Past1 AT21416p, Drosophila melanogaster

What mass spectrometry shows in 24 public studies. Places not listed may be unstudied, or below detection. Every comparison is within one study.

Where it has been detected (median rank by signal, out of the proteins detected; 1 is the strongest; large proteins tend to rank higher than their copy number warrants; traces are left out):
- midgut | no. 73 of 1400 (3 studies, 60 to 190)
- S2R+ cells | no. 160 of 4200 (1 study)
- prepupa | no. 300 of 6900 (1 study)
- larva | no. 280 of 5100 (2 studies, 150 to 420)
- head | no. 340 of 5300 (3 studies, 330 to 530)
- testis | no. 350 of 5700 (1 study)
- S2 cells | no. 180 of 1400 (1 study)
- whole body | no. 300 of 3100 (3 studies, 280 to 370)
- S2 cells (Drosophila melanogaster with Cricket paralysis virus) | no. 210 of 1400 (1 study)
- flight muscle | no. 390 of 2200 (1 study)
- female reproductive tract | no. 620 of 1700 (1 study)
- embryo | no. 800 of 1600 (1 study)
- male accessory gland | no. 930 of 1500 (1 study)

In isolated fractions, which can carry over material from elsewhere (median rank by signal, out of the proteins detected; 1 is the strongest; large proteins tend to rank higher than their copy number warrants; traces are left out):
- S2 cells, lipid droplets | no. 210 of 4100 (1 study)
- L2-4 cells, soluble nuclear extract | no. 220 of 3800 (1 study)
- L2-4 cells, membranes | no. 340 of 3900 (1 study)
- L2-4 cells, cytoplasm | no. 400 of 3300 (1 study)
- brain, mitochondria | no. 350 of 2000 (1 study)
- L2-4 cells, chromatin | no. 480 of 3400 (1 study)
- L2-4 cells, final pellet | no. 520 of 3300 (1 study)

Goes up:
- P. entomophila infection (16 h) vs uninfected [dissected guts of adult male Drosophila melanogaster]: 1.6x (n=5)
- P. entomophila infection (16 h) vs uninfected [dissected guts of adult female Drosophila melanogaster]: 1.6x (n=5)
- salm knockdown vs wild type [indirect flight muscles of adult Drosophila melanogaster]: 2.1x (n=2)
- germ-free vs conventionally reared [whole Drosophila melanogaster flies]: 2.1x (n=3)

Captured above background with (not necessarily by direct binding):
- cytosolic V5-TurboID vs lacZ without TurboID [NeutrAvidin pull-downs of biotinylated proteins from fat body of Drosophila melanogaster larvae 0 h after wing imaginal disc ablation]: 4.3x (n=3)
- cytosolic V5-TurboID vs lacZ without TurboID [NeutrAvidin pull-downs of biotinylated proteins from fat body of non-ablated Drosophila melanogaster larvae, sampled at the 0 h time point]: 9.6x (n=3)
- active TurboID-Rab2 Q65L vs inactive TurboID-Rab2 S20N [streptavidin pull-downs of biotinylated proteins from flies with pan-neuronal expression of TurboID-Rab2]: 2.7x (n=4)
- UV crosslinked vs non-crosslinked [oligo-dT polyA+ RNA pull-downs from Drosophila S2 cells]: quantified only in UV (n=3)
- formaldehyde crosslinked vs non-crosslinked [oligo-dT polyA+ RNA pull-downs from Drosophila S2 cells]: 9.3x (n=3)

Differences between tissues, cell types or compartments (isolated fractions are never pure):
- jump muscle vs flight muscle [Drosophila melanogaster]: 1.4x higher (n=2)